**Streptomyces coelicolor SCO1669 (ATP/GTP-binding protein) [HWTLPLPDGPGKPIK3]**

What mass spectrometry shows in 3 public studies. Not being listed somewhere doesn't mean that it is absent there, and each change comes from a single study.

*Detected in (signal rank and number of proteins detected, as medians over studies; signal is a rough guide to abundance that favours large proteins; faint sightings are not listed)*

cultured cells  #610 of 1900 (2 studies, 590 to 630)

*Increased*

Streptomyces coelicolor colonies grown on SFM agar; strain 2H1I vs wild type: 2.2× (n=3)
Streptomyces coelicolor colonies grown on SFM agar; strain 9H1A vs wild type: 2.3× (n=3)